Title: HECT domain E3 ubiquitin protein ligase 4 (HECTD4), Macaca fascicularis

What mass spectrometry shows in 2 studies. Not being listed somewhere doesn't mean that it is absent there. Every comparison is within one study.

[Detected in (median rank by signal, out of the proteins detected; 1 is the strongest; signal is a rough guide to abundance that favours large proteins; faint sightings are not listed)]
cerebral cortex	rank 1600 of 5300 (1 study)
liver	rank 1800 of 4300 (1 study)
spinal cord	rank 2300 of 5200 (1 study)